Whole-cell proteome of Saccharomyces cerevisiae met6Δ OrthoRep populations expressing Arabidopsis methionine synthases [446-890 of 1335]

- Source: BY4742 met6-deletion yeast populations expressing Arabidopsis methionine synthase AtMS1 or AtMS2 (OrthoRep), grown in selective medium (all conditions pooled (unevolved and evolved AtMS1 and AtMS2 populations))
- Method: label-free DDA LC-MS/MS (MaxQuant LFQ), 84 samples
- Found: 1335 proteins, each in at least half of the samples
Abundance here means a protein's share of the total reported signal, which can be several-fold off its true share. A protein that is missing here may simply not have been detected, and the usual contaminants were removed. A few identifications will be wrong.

rank	gene name	protein	abundance (%)	seen in
446	GLT1	Glutamate synthase [NADH]	0.027	84/84
447	HSU1	Homocysteine/cysteine synthase	0.027	78/84
448	RNA1	Ran GTPase-activating protein 1	0.027	84/84
449	NHP2	H/ACA ribonucleoprotein complex subunit NHP2	0.027	82/84
450	PUP2	Proteasome subunit alpha type-5	0.027	84/84
451	RIP1	Cytochrome b-c1 complex subunit Rieske, mitochondrial	0.027	84/84
452	CDC33	Eukaryotic translation initiation factor 4E	0.027	84/84
453	RIB5	Riboflavin synthase	0.027	84/84
454	CPR5	Peptidyl-prolyl cis-trans isomerase D	0.027	84/84
455	COX2	Cytochrome c oxidase subunit 2	0.026	84/84
456	FUM1	Fumarate hydratase, mitochondrial	0.026	84/84
457	SIS1	Protein SIS1	0.026	84/84
458	ACB1	Acyl-CoA-binding protein	0.026	78/84
459	RPN10	26S proteasome regulatory subunit RPN10	0.026	84/84
460	YHM2	Citrate/oxoglutarate carrier protein	0.026	84/84
461	HSP10	10 kDa heat shock protein, mitochondrial	0.026	84/84
462	PRT1	Eukaryotic translation initiation factor 3 subunit B	0.026	84/84
463	SHB17	Sedoheptulose 1,7-bisphosphatase	0.026	84/84
464	SNX3	Sorting nexin-3	0.026	82/84
465	YMR315W	Uncharacterized protein YMR315W	0.026	84/84
466	EMP24	Endosomal protein P24B	0.026	84/84
467	SCP160	Protein SCP160	0.026	84/84
468	RPN7	26S proteasome regulatory subunit RPN7	0.026	84/84
469	PHB1	Prohibitin-1	0.025	83/84
470	RRP5	rRNA biogenesis protein RRP5	0.025	84/84
471	ATP17	ATP synthase subunit f, mitochondrial	0.025	80/84
472	BNA6	Nicotinate-nucleotide pyrophosphorylase [carboxylating]	0.025	83/84
473	YIP3	Prenylated Rab acceptor 1	0.025	84/84
474	SGT2	Small glutamine-rich tetratricopeptide repeat-containing protein 2	0.025	84/84
475	AIP1	Actin-interacting protein 1	0.025	84/84
476	GCV3	Glycine cleavage system H protein, mitochondrial	0.025	84/84
477	ARP3	Actin-related protein 3	0.025	84/84
478	CAR2	Ornithine aminotransferase	0.025	84/84
479	GCN1	eIF-2-alpha kinase activator GCN1	0.025	84/84
480	STI1	Heat shock protein STI1	0.025	84/84
481	TIF35	Eukaryotic translation initiation factor 3 subunit G	0.025	84/84
482	ERG9	Squalene synthase ERG9	0.025	84/84
483	SCS2	Vesicle-associated membrane protein-associated protein SCS2	0.025	84/84
484	RPN1	26S proteasome regulatory subunit RPN1	0.024	84/84
485	CBR1	NADH-cytochrome b5 reductase 1	0.024	84/84
486	PRE3	Proteasome subunit beta type-1	0.024	84/84
487	EMI2	Putative glucokinase-2	0.024	79/84
488	SRP21	Signal recognition particle subunit SRP21	0.024	73/84
489	BCY1	cAMP-dependent protein kinase regulatory subunit	0.024	84/84
490	PRE10	Probable proteasome subunit alpha type-7	0.024	84/84
491	VMA8	V-type proton ATPase subunit D	0.024	84/84
492	POL30	Proliferating cell nuclear antigen	0.024	84/84
493	MDH1	Malate dehydrogenase, mitochondrial	0.024	84/84
494	HCR1	Eukaryotic translation initiation factor 3 subunit J	0.024	84/84
495	VTC4	Vacuolar transporter chaperone complex subunit 4	0.024	82/84
496	ATP4	ATP synthase subunit 4, mitochondrial	0.024	84/84
497	VTC1	Vacuolar transporter chaperone complex subunit 1	0.024	70/84
498	UBA1	Ubiquitin-activating enzyme E1 1	0.024	84/84
499	IDI1	Isopentenyl-diphosphate delta-isomerase	0.024	84/84
500	HNT1	Adenosine 5'-monophosphoramidase HNT1	0.024	84/84
501	URA4	Dihydroorotase	0.024	84/84
502	TMA22	Translation machinery-associated protein 22	0.024	84/84
503	HSP31	Glutathione-independent glyoxalase HSP31	0.024	81/84
504	PRO3	Pyrroline-5-carboxylate reductase	0.024	84/84
505	CIR1	Probable electron transfer flavoprotein subunit beta	0.024	83/84
506	ECM16	Probable ATP-dependent RNA helicase DHR1	0.024	68/84
507	NHP6B	Non-histone chromosomal protein 6B	0.024	82/84
508	ATP7	ATP synthase subunit d, mitochondrial	0.024	84/84
509	ERP1	Protein ERP1	0.023	84/84
510	RCL1	rRNA processing protein RCL1	0.023	57/84
511	TOM40	Mitochondrial import receptor subunit TOM40	0.023	84/84
512	DCS1	m7GpppX diphosphatase	0.023	84/84
513	FRS1	Phenylalanine--tRNA ligase beta subunit	0.023	84/84
514	APT1	Adenine phosphoribosyltransferase 1	0.023	84/84
515	PYP1	Polyol phosphate phosphatase PYP1	0.023	83/84
516	PRE9	Proteasome subunit alpha type-3	0.023	84/84
517	RPE1	Ribulose-phosphate 3-epimerase	0.023	84/84
518	YPL225W	Protein PBDC1 homolog	0.023	84/84
519	KAP123	Importin subunit beta-4	0.023	84/84
520	RPT4	26S proteasome subunit RPT4	0.023	84/84
521	LYS4	Homoaconitase, mitochondrial	0.023	82/84
522	ACO1	Aconitate hydratase, mitochondrial	0.023	84/84
523	SRV2	Adenylyl cyclase-associated protein	0.023	84/84
524	BCH1	Protein BCH1	0.023	58/84
525	ATP20	ATP synthase subunit g, mitochondrial	0.023	84/84
526	RAS2	Ras-like protein 2	0.022	84/84
527	YOP1	Protein YOP1	0.022	84/84
528	MVD1	Diphosphomevalonate decarboxylase	0.022	84/84
529	VMA6	V-type proton ATPase subunit d	0.022	84/84
530	RVB1	RuvB-like protein 1	0.022	84/84
531	SNU13	13 kDa ribonucleoprotein-associated protein	0.022	84/84
532	YPT52	GTP-binding protein YPT52	0.022	84/84
533	HBS1	Elongation factor 1 alpha-like protein	0.022	63/84
534	SCW4	Probable family 17 glucosidase SCW4	0.022	84/84
535	TMA20	Translation machinery-associated protein 20	0.022	84/84
536	ERV25	Endoplasmic reticulum vesicle protein 25	0.022	84/84
537	RPL40A/RPL40B/UBI4	Ubiquitin-ribosomal protein eL40A fusion protein	0.022	73/84
538	SRY1	L-threo-3-hydroxyaspartate ammonia-lyase	0.022	84/84
539	CCT8	T-complex protein 1 subunit theta	0.022	84/84
540	SIA1	Protein SIA1	0.021	80/84
541	BIO2	Biotin synthase, mitochondrial	0.021	84/84
542	LAP3	Cysteine proteinase 1, mitochondrial	0.021	84/84
543	PUP1	Proteasome subunit beta type-2	0.021	82/84
544	APE2	Aminopeptidase 2, mitochondrial	0.021	84/84
545	RIM1	Single-stranded DNA-binding protein RIM1, mitochondrial	0.021	84/84
546	CCT4	T-complex protein 1 subunit delta	0.021	84/84
547	CAP2	F-actin-capping protein subunit beta	0.021	84/84
548	ORT1	Mitochondrial ornithine transporter 1	0.021	78/84
549	NIP1	Eukaryotic translation initiation factor 3 subunit C	0.021	84/84
550	FRS2	Phenylalanine--tRNA ligase alpha subunit	0.021	84/84
551	SMT3	Ubiquitin-like protein SMT3	0.021	84/84
552	IDH1	Isocitrate dehydrogenase [NAD] subunit 1, mitochondrial	0.021	84/84
553	CSS1	Secreted protein CSS1	0.021	72/84
554	VMA5	V-type proton ATPase subunit C	0.021	84/84
555	ARP2	Actin-related protein 2	0.021	84/84
556	RLI1	Translation initiation factor RLI1	0.02	84/84
557	FUN12	Eukaryotic translation initiation factor 5B	0.02	84/84
558	GCY1	Glycerol 2-dehydrogenase (NADP(+))	0.02	84/84
559	YDL086W	Putative carboxymethylenebutenolidase	0.02	84/84
560	NHP6A	Non-histone chromosomal protein 6A	0.02	81/84
561	ILS1	Isoleucine--tRNA ligase, cytoplasmic	0.02	84/84
562	AYR1	NADPH-dependent 1-acyldihydroxyacetone phosphate reductase	0.02	84/84
563	RVB2	RuvB-like protein 2	0.02	84/84
564	TIF34	Eukaryotic translation initiation factor 3 subunit I	0.02	84/84
565	SEC27	Coatomer subunit beta'	0.02	84/84
566	ADE4	Amidophosphoribosyltransferase	0.02	84/84
567	HSP78	Heat shock protein 78, mitochondrial	0.02	84/84
568	CTS1	Endochitinase	0.02	80/84
569	RPA190	DNA-directed RNA polymerase I subunit RPA190	0.02	84/84
570	YPR1	Aldehyde reductase YPR1	0.02	84/84
571	YHR112C	Uncharacterized trans-sulfuration enzyme YHR112C	0.02	84/84
572	ATP3	ATP synthase subunit gamma, mitochondrial	0.02	84/84
573	TIF5	Eukaryotic translation initiation factor 5	0.02	84/84
574	PRX1	Peroxiredoxin PRX1, mitochondrial	0.019	84/84
575	APA1	Protein APA1	0.019	84/84
576	NTF2	Nuclear transport factor 2	0.019	84/84
577	VMA13	V-type proton ATPase subunit H	0.019	84/84
578	PHO88	SRP-independent targeting protein 3	0.019	84/84
579	CMD1	Calmodulin	0.019	84/84
580	RPN2	26S proteasome regulatory subunit RPN2	0.019	84/84
581	GPD2	Glycerol-3-phosphate dehydrogenase [NAD(+)] 2, mitochondrial	0.019	84/84
582	PUP3	Proteasome subunit beta type-3	0.019	84/84
583	LSC2	Succinate--CoA ligase [ADP-forming] subunit beta, mitochondrial	0.019	84/84
584	GAR1	H/ACA ribonucleoprotein complex subunit GAR1	0.019	83/84
585	APE1	Vacuolar aminopeptidase 1	0.019	84/84
586	HYR1	Glutathione peroxidase-like peroxiredoxin HYR1	0.019	84/84
587	RAD23	UV excision repair protein RAD23	0.019	84/84
588	TCB3	Tricalbin-3	0.019	84/84
589	ALO1	D-arabinono-1,4-lactone oxidase	0.018	84/84
590	MES1	Methionine--tRNA ligase, cytoplasmic	0.018	84/84
591	DBP2	ATP-dependent RNA helicase DBP2	0.018	84/84
592	TPK1	cAMP-dependent protein kinase type 1	0.018	73/84
593	TUP1	General transcriptional corepressor TUP1	0.018	84/84
594	CCT6	T-complex protein 1 subunit zeta	0.018	84/84
595	KES1	Oxysterol-binding protein homolog 4	0.018	84/84
596	SUP35	Eukaryotic peptide chain release factor GTP-binding subunit	0.018	84/84
597	RDI1	Rho GDP-dissociation inhibitor	0.018	84/84
598	ACO2	Homocitrate dehydratase, mitochondrial	0.018	84/84
599	TUB1	Tubulin alpha-1 chain	0.018	84/84
600	KGD1	2-oxoglutarate dehydrogenase, mitochondrial	0.018	84/84
601	BMS1	Ribosome biogenesis protein BMS1	0.018	77/84
602	ARC19	Actin-related protein 2/3 complex subunit 4	0.018	84/84
603	HCH1	Hsp90 co-chaperone HCH1	0.018	84/84
604	YRO2	Protein YRO2	0.018	73/84
605	MET16	Phosphoadenosine phosphosulfate reductase	0.018	84/84
606	TIM44	Mitochondrial import inner membrane translocase subunit TIM44	0.018	84/84
607	RIB3	3,4-dihydroxy-2-butanone 4-phosphate synthase	0.018	84/84
608	WRS1	Tryptophan--tRNA ligase, cytoplasmic	0.018	84/84
609	YHI9	Uncharacterized isomerase YHI9	0.018	84/84
610	PRS3	Ribose-phosphate pyrophosphokinase 3	0.018	84/84
611	DHH1	ATP-dependent RNA helicase DHH1	0.018	84/84
612	EIS1	Eisosome protein 1	0.018	66/84
613	PMI40	Mannose-6-phosphate isomerase	0.018	84/84
614	SSE2	Heat shock protein homolog SSE2	0.018	84/84
615	GAS1	1,3-beta-glucanosyltransferase GAS1	0.017	84/84
616	FKS1	1,3-beta-glucan synthase component FKS1	0.017	84/84
617	SEC23	Protein transport protein SEC23	0.017	84/84
618	PDR12	ATP-dependent permease PDR12	0.017	73/84
619	YSA1	ADP-ribose pyrophosphatase	0.017	84/84
620	NCP1	NADPH--cytochrome P450 reductase	0.017	84/84
621	ODC2	Mitochondrial 2-oxodicarboxylate carrier 2	0.017	84/84
622	TMT1	Trans-aconitate 3-methyltransferase	0.017	83/84
623	SBH2	Protein transport protein SBH2	0.017	81/84
624	FRD1	Fumarate reductase 1	0.017	84/84
625	BIO4	Dethiobiotin synthetase	0.017	80/84
626	COP1	Coatomer subunit alpha	0.017	84/84
627	RPA135	DNA-directed RNA polymerase I subunit RPA135	0.017	84/84
628	NPT1	Nicotinate phosphoribosyltransferase	0.017	84/84
629	PRE7	Proteasome subunit beta type-6	0.017	84/84
630	TPM1	Tropomyosin-1	0.017	84/84
631	RDL1	Thiosulfate:glutathione sulfurtransferase	0.017	83/84
632	MIC10	MICOS complex subunit MIC10	0.017	83/84
633	SOD2	Superoxide dismutase [Mn], mitochondrial	0.017	84/84
634	RPT1	26S proteasome regulatory subunit 7 homolog	0.017	84/84
635	YNR021W	UPF0674 endoplasmic reticulum membrane protein YNR021W	0.017	84/84
636	MDH3	Malate dehydrogenase, peroxisomal	0.017	84/84
637	VPH1	V-type proton ATPase subunit a, vacuolar isoform	0.017	84/84
638	GRX1	Glutaredoxin-1	0.017	83/84
639	LSO2	Protein LSO2	0.017	84/84
640	KGD2	Dihydrolipoyllysine-residue succinyltransferase component of 2-oxoglutarate dehydrogenase complex, mitochondrial	0.017	84/84
641	ARC35	Actin-related protein 2/3 complex subunit 2	0.016	84/84
642	DNM1	Dynamin-related protein DNM1	0.016	83/84
643	RPT3	26S proteasome regulatory subunit 6B homolog	0.016	84/84
644	OPI3	Phosphatidyl-N-methylethanolamine N-methyltransferase	0.016	77/84
645	TFS1	Carboxypeptidase Y inhibitor	0.016	83/84
646	AAP1	Alanine/arginine aminopeptidase	0.016	84/84
647	URA7	CTP synthase 1	0.016	84/84
648	PHO3	Constitutive acid phosphatase	0.016	65/84
649	GPX2	Glutathione peroxidase-like peroxiredoxin 2	0.016	84/84
650	COX4	Cytochrome c oxidase subunit 4, mitochondrial	0.016	84/84
651	PHO86	Inorganic phosphate transporter PHO86	0.016	84/84
652	RFC5	Replication factor C subunit 5	0.016	79/84
653	DYS1	Deoxyhypusine synthase	0.016	84/84
654	MDJ1	DnaJ homolog 1, mitochondrial	0.016	83/84
655	GCV2	Glycine dehydrogenase (decarboxylating), mitochondrial	0.016	83/84
656	YBR056W	Uncharacterized glycosyl hydrolase YBR056W	0.016	83/84
657	IMD4	Inosine-5'-monophosphate dehydrogenase 4	0.016	84/84
658	HMO1	High mobility group protein 1	0.016	84/84
659	GRX2	Glutaredoxin-2	0.016	84/84
660	RET2	Coatomer subunit delta	0.016	84/84
661	TPS2	Trehalose-phosphatase	0.016	84/84
662	RPO21	DNA-directed RNA polymerase II subunit RPB1	0.016	84/84
663	EHT1	Medium-chain fatty acid ethyl ester synthase/esterase 2	0.015	84/84
664	ETR1	Enoyl-[acyl-carrier-protein] reductase, mitochondrial	0.015	84/84
665	MRT4	Ribosome assembly factor MRT4	0.015	83/84
666	RTG2	Retrograde regulation protein 2	0.015	69/84
667	ARI1	NADPH-dependent aldehyde reductase ARI1	0.015	84/84
668	CDC10	Cell division control protein 10	0.015	84/84
669	QCR10	Cytochrome b-c1 complex subunit 10, mitochondrial	0.015	78/84
670	RVS161	Reduced viability upon starvation protein 161	0.015	84/84
671	GPH1	Glycogen phosphorylase	0.015	82/84
672	IRC24	Benzil reductase ((S)-benzoin forming) IRC24	0.015	84/84
673	GDI1	Rab GDP-dissociation inhibitor	0.015	84/84
674	LHP1	La protein homolog	0.015	84/84
675	VPS1	Vacuolar protein sorting-associated protein 1	0.015	84/84
676	PRC1	Carboxypeptidase Y	0.015	84/84
677	NAP1	Nucleosome assembly protein	0.015	79/84
678	RPN11	Ubiquitin carboxyl-terminal hydrolase RPN11	0.015	84/84
679	GCD6	Translation initiation factor eIF2B subunit epsilon	0.015	84/84
680	BBC1	Myosin tail region-interacting protein MTI1	0.015	81/84
681	CCT2	T-complex protein 1 subunit beta	0.015	84/84
682	RPB7	DNA-directed RNA polymerase II subunit RPB7	0.015	59/84
683	GIS2	Zinc finger protein GIS2	0.015	84/84
684	FMP52	Protein FMP52, mitochondrial	0.015	84/84
685	SFM1	Protein arginine N-methyltransferase SFM1	0.015	84/84
686	LSM2	LSM complex subunit LSM2	0.014	78/84
687	SER3	D-3-phosphoglycerate dehydrogenase 1	0.014	82/84
688	ERG27	3-keto-steroid reductase ERG27	0.014	84/84
689	AIM29	Altered inheritance rate of mitochondria protein 29	0.014	84/84
690	DPH5	Diphthine methyl ester synthase	0.014	80/84
691	ADE8	Phosphoribosylglycinamide formyltransferase	0.014	83/84
692	PHB2	Prohibitin-2	0.014	84/84
693	SVF1	Ceramide-binding protein SVF1	0.014	84/84
694	SRP1	Importin subunit alpha	0.014	84/84
695	VTC2	Vacuolar transporter chaperone complex subunit 2	0.014	82/84
696	SLA2	Protein SLA2	0.014	82/84
697	PUF6	Pumilio homology domain family member 6	0.014	83/84
698	PRS5	Ribose-phosphate pyrophosphokinase 5	0.014	84/84
699	RPC10	DNA-directed RNA polymerases I, II, and III subunit RPABC4	0.014	84/84
700	RPB5	DNA-directed RNA polymerases I, II, and III subunit RPABC1	0.014	84/84
701	ADE16	Bifunctional purine biosynthesis protein ADE16	0.014	84/84
702	PRS1	Ribose-phosphate pyrophosphokinase 1	0.014	84/84
703	CAR1	Arginase	0.014	84/84
704	MTD1	Methylenetetrahydrofolate dehydrogenase [NAD(+)]	0.014	83/84
705	SSO2	Protein SSO2	0.014	75/84
706	YNL208W	Uncharacterized protein YNL208W	0.014	84/84
707	SAC1	Phosphatidylinositol-3-phosphatase SAC1	0.014	84/84
708	PAN5	2-dehydropantoate 2-reductase	0.014	84/84
709	DEF1	RNA polymerase II degradation factor 1	0.014	84/84
710	SRO9	RNA-binding protein SRO9	0.014	84/84
711	CCT7	T-complex protein 1 subunit eta	0.013	84/84
712	NFS1	Cysteine desulfurase, mitochondrial	0.013	84/84
713	HPT1	Hypoxanthine-guanine phosphoribosyltransferase	0.013	84/84
714	SFA1	S-(hydroxymethyl)glutathione dehydrogenase	0.013	83/84
715	GAS5	1,3-beta-glucanosyltransferase GAS5	0.013	83/84
716	RRP46	Exosome complex component RRP46	0.013	63/84
717	LIA1	Deoxyhypusine hydroxylase	0.013	84/84
718	YMR027W	Damage-control phosphatase YMR027W	0.013	84/84
719	POB3	FACT complex subunit POB3	0.013	84/84
720	SOL3	6-phosphogluconolactonase 3	0.013	84/84
721	CDC28	Cyclin-dependent kinase 1	0.013	84/84
722	YGR054W	Eukaryotic translation initiation factor 2A	0.013	84/84
723	MCK1	Protein kinase MCK1	0.013	84/84
724	ARG3	Ornithine carbamoyltransferase	0.013	84/84
725	RTC3	Restriction of telomere capping protein 3	0.013	70/84
726	AIM45	Probable electron transfer flavoprotein subunit alpha, mitochondrial	0.013	83/84
727	SEC26	Coatomer subunit beta	0.013	84/84
728	RPC40	DNA-directed RNA polymerases I and III subunit RPAC1	0.013	84/84
729	HEM2	Delta-aminolevulinic acid dehydratase	0.013	84/84
730	FOL2	GTP cyclohydrolase 1	0.013	83/84
731	CYC7	Cytochrome c isoform 2	0.013	83/84
732	CCT5	T-complex protein 1 subunit epsilon	0.013	84/84
733	SEC61	Protein transport protein SEC61	0.013	83/84
734	LSB3	LAS seventeen-binding protein 3	0.013	84/84
735	GOR1	Glyoxylate reductase 1	0.013	78/84
736	VMA10	V-type proton ATPase subunit G	0.013	84/84
737	DBP5	ATP-dependent RNA helicase DBP5	0.013	84/84
738	MAP1	Methionine aminopeptidase 1	0.013	84/84
739	PTC2	Protein phosphatase 2C homolog 2	0.013	83/84
740	RPN3	26S proteasome regulatory subunit RPN3	0.013	84/84
741	RPB11	DNA-directed RNA polymerase II subunit RPB11	0.013	82/84
742	THO1	Protein THO1	0.013	83/84
743	XRN1	5'-3' exoribonuclease 1	0.013	83/84
744	YJL055W	LOG family protein YJL055W	0.013	84/84
745	ADE1	Phosphoribosylaminoimidazole-succinocarboxamide synthase	0.013	84/84
746	GSF2	Glucose-signaling factor 2	0.012	84/84
747	YER156C	MYG1 protein YER156C	0.012	84/84
748	TAF14	Transcription initiation factor TFIID subunit 14	0.012	84/84
749	LYS2	L-2-aminoadipate reductase	0.012	81/84
750	MEX67	mRNA export factor MEX67	0.012	80/84
751	YIR035C	Uncharacterized oxidoreductase YIR035C	0.012	84/84
752	CPS1	Carboxypeptidase S	0.012	84/84
753	SEC17	Alpha-soluble NSF attachment protein	0.012	84/84
754	CAP1	F-actin-capping protein subunit alpha	0.012	84/84
755	RPT2	26S proteasome regulatory subunit 4 homolog	0.012	84/84
756	CKA2	Casein kinase II subunit alpha'	0.012	84/84
757	ARL1	ADP-ribosylation factor-like protein 1	0.012	84/84
758	TWF1	Twinfilin-1	0.012	84/84
759	PYC1	Pyruvate carboxylase 1	0.012	82/84
760	PGM1	Phosphoglucomutase 1	0.012	84/84
761	SXM1	Importin beta SMX1	0.012	77/84
762	SWP1	Dolichyl-diphosphooligosaccharide--protein glycosyltransferase subunit SWP1	0.012	78/84
763	SQT1	Ribosome assembly protein SQT1	0.012	83/84
764	WBP1	Dolichyl-diphosphooligosaccharide--protein glycosyltransferase subunit WBP1	0.012	84/84
765	MAE1	NAD-dependent malic enzyme, mitochondrial	0.012	84/84
766	ADH5	Alcohol dehydrogenase 5	0.012	84/84
767	COQ5	2-methoxy-6-polyprenyl-1,4-benzoquinol methylase, mitochondrial	0.012	84/84
768	CRP1	Cruciform DNA-recognizing protein 1	0.012	75/84
769	APE4	Aspartyl aminopeptidase 4	0.012	81/84
770	BIO3	Adenosylmethionine-8-amino-7-oxononanoate aminotransferase	0.012	82/84
771	URA6	Uridylate kinase	0.012	84/84
772	NUM1	Nuclear migration protein NUM1	0.012	65/84
773	FAA4	Long-chain-fatty-acid--CoA ligase 4	0.012	84/84
774	VTI1	t-SNARE VTI1	0.012	59/84
775	YNL247W	Cysteine--tRNA ligase	0.012	84/84
776	ESS1	Peptidyl-prolyl cis-trans isomerase ESS1	0.012	83/84
777	RET3	Coatomer subunit zeta	0.012	80/84
778	BAT2	Branched-chain-amino-acid aminotransferase, cytosolic	0.011	84/84
779	MEU1	S-methyl-5'-thioadenosine phosphorylase	0.011	84/84
780	ERG26	Sterol-4-alpha-carboxylate 3-dehydrogenase ERG26, decarboxylating	0.011	82/84
781	CDC12	Cell division control protein 12	0.011	83/84
782	ARC18	Actin-related protein 2/3 complex subunit 3	0.011	83/84
783	RPN5	26S proteasome regulatory subunit RPN5	0.011	84/84
784	YPT6	GTP-binding protein YPT6	0.011	84/84
785	RSP5	E3 ubiquitin-protein ligase RSP5	0.011	84/84
786	EMC2	ER membrane protein complex subunit 2	0.011	84/84
787	ATP14	ATP synthase subunit H, mitochondrial	0.011	71/84
788	PHO13	4-nitrophenylphosphatase	0.011	84/84
789	FSH1	Family of serine hydrolases 1	0.011	84/84
790	PRO1	Glutamate 5-kinase	0.011	78/84
791	YPR148C	Uncharacterized protein YPR148C	0.011	83/84
792	BDH1	(R,R)-butanediol dehydrogenase	0.011	80/84
793	CDC42	Cell division control protein 42	0.011	77/84
794	MET2	Homoserine O-acetyltransferase	0.011	82/84
795	ERG11	Lanosterol 14-alpha demethylase CYP51	0.011	84/84
796	COX6	Cytochrome c oxidase subunit 6, mitochondrial	0.011	84/84
797	ATP15	ATP synthase subunit epsilon, mitochondrial	0.011	80/84
798	ERP2	Protein ERP2	0.011	73/84
799	RNR1	Ribonucleoside-diphosphate reductase large chain 1	0.011	84/84
800	ASP1	L-asparaginase 1	0.011	84/84
801	HSP42	Heat shock protein 42	0.011	76/84
802	IFA38	Very-long-chain 3-oxoacyl-CoA reductase	0.011	83/84
803	MXR1	Peptide methionine sulfoxide reductase	0.011	84/84
804	CAF16	CCR4-associated factor 16	0.011	84/84
805	CHO2	Phosphatidylethanolamine N-methyltransferase	0.011	83/84
806	UBC1	Ubiquitin-conjugating enzyme E2 1	0.011	83/84
807	PIM1	Lon protease homolog, mitochondrial	0.011	64/84
808	MRI1	Methylthioribose-1-phosphate isomerase	0.011	83/84
809	GTT1	Glutathione S-transferase 1	0.011	82/84
810	SPF1	Endoplasmic reticulum transmembrane helix translocase	0.011	84/84
811	TPD3	Protein phosphatase PP2A regulatory subunit A	0.011	72/84
812	MAP2	Methionine aminopeptidase 2	0.011	80/84
813	CCS1	Superoxide dismutase 1 copper chaperone	0.011	83/84
814	RPL22B	Large ribosomal subunit protein eL22B	0.011	52/84
815	GRE2	NADPH-dependent methylglyoxal reductase GRE2	0.011	82/84
816	PSG1	PMA1 stabilization in the Golgi protein 1	0.011	84/84
817	SPT5	Transcription elongation factor SPT5	0.011	84/84
818	RHO3	GTP-binding protein RHO3	0.01	84/84
819	CRM1	Exportin-1	0.01	84/84
820	RFS1	Protein RFS1	0.01	84/84
821	IPI3	Pre-rRNA-processing protein IPI3	0.01	68/84
822	TPA1	Prolyl 3,4-dihydroxylase TPA1	0.01	84/84
823	DTD1	D-aminoacyl-tRNA deacylase	0.01	81/84
824	RPT5	26S proteasome regulatory subunit 6A	0.01	84/84
825	SHE10	Outer spore wall assembly protein SHE10	0.01	74/84
826	COX9	Cytochrome c oxidase subunit 9, mitochondrial	0.01	72/84
827	PNP1	Purine nucleoside phosphorylase	0.01	64/84
828	ALT1	Alanine aminotransferase, mitochondrial	0.01	84/84
829	YBL036C	Pyridoxal phosphate homeostasis protein	0.01	84/84
830	PST1	Cell wall mannoprotein PST1	0.01	84/84
831	CYT1	Cytochrome c1, heme protein, mitochondrial	0.01	78/84
832	CHS5	Chitin biosynthesis protein CHS5	0.01	84/84
833	GRX8	Glutaredoxin-8	0.01	79/84
834	SEC31	Protein transport protein SEC31	0.01	84/84
835	NPC2	Phosphatidylglycerol/phosphatidylinositol transfer protein	0.01	69/84
836	TRM8	tRNA (guanine-N(7)-)-methyltransferase	0.01	81/84
837	GSH2	Glutathione synthetase GSH2	0.01	82/84
838	SPC3	Signal peptidase complex subunit 3	0.01	83/84
839	MIS1	C-1-tetrahydrofolate synthase, mitochondrial	0.0098	84/84
840	HHO1	Histone H1	0.0097	84/84
841	HOG1	Mitogen-activated protein kinase HOG1	0.0097	83/84
842	GET4	Golgi to ER traffic protein 4	0.0097	83/84
843	SEC63	Protein translocation protein SEC63	0.0097	84/84
844	DCS2	Inactive diphosphatase DCS2	0.0097	77/84
845	SRP14	Signal recognition particle subunit SRP14	0.0096	61/84
846	RBG2	Ribosome-interacting GTPase 2	0.0096	84/84
847	EFM5	Protein-lysine N-methyltransferase EFM5	0.0096	74/84
848	TIM11	ATP synthase subunit e, mitochondrial	0.0096	83/84
849	DSE4	Glucan endo-1,3-beta-D-glucosidase 1	0.0096	83/84
850	DUT1	Deoxyuridine 5'-triphosphate nucleotidohydrolase	0.0095	58/84
851	STE24	CAAX prenyl protease 1	0.0095	83/84
852	CIS3	Cell wall mannoprotein CIS3	0.0095	64/84
853	KRE33	RNA cytidine acetyltransferase	0.0095	81/84
854	ARG8	Acetylornithine aminotransferase, mitochondrial	0.0095	83/84
855	LCB1	Serine palmitoyltransferase 1	0.0095	83/84
856	HTZ1	Histone H2A.Z	0.0095	84/84
857	MRP8	Uncharacterized protein MRP8	0.0094	84/84
858	NCL1	Multisite-specific tRNA:(cytosine-C(5))-methyltransferase	0.0094	84/84
859	GCS1	ADP-ribosylation factor GTPase-activating protein GCS1	0.0094	84/84
860	RPB2	DNA-directed RNA polymerase II subunit RPB2	0.0094	83/84
861	GRX3	Monothiol glutaredoxin-3	0.0093	84/84
862	GCN20	Protein GCN20	0.0093	84/84
863	IMP3	U3 small nucleolar ribonucleoprotein protein IMP3	0.0092	68/84
864	FSF1	Sideroflexin FSF1	0.0092	84/84
865	ERB1	Ribosome biogenesis protein ERB1	0.0092	81/84
866	YKL033W-A	Probable pseudouridine-5'-phosphatase YKL033W-A	0.0092	82/84
867	PET10	Protein PET10	0.0092	80/84
868	VTC3	Vacuolar transporter chaperone 3 complex subunit 3	0.0092	81/84
869	TOM70	Mitochondrial import receptor subunit TOM70	0.0091	84/84
870	RVS167	Reduced viability upon starvation protein 167	0.0091	84/84
871	NIT3	Omega-amidase NIT3	0.0091	84/84
872	HAM1	Inosine triphosphate pyrophosphatase	0.0091	79/84
873	ARD1	N-terminal acetyltransferase A complex catalytic subunit ARD1	0.0091	82/84
874	PMT1	Dolichyl-phosphate-mannose--protein mannosyltransferase 1	0.009	84/84
875	CPA1	Carbamoyl phosphate synthase arginine-specific small chain	0.009	68/84
876	NUP145	Nucleoporin NUP145	0.009	59/84
877	ARF2	ADP-ribosylation factor 2	0.009	84/84
878	CHO1	CDP-diacylglycerol--serine O-phosphatidyltransferase	0.009	82/84
879	ERG1	Squalene epoxidase ERG1	0.009	80/84
880	NOP2	25S rRNA (cytosine(2870)-C(5))-methyltransferase	0.009	82/84
881	RPB10	DNA-directed RNA polymerases I, II, and III subunit RPABC5	0.0089	81/84
882	SNO1	Pyridoxal 5'-phosphate synthase subunit SNO1	0.0089	82/84
883	SFH5	Phosphatidylinositol transfer protein SFH5	0.0089	84/84
884	MCA1	Metacaspase-1	0.0088	83/84
885	ARX1	Probable metalloprotease ARX1	0.0088	76/84
886	YET1	Endoplasmic reticulum transmembrane protein 1	0.0088	83/84
887	ARO9	Aromatic amino acid aminotransferase 2	0.0088	74/84
888	CRN1	Coronin-like protein	0.0088	84/84
889	SLC1	1-acyl-sn-glycerol-3-phosphate acyltransferase	0.0088	84/84
890	OST1	Dolichyl-diphosphooligosaccharide--protein glycosyltransferase subunit 1	0.0088	81/84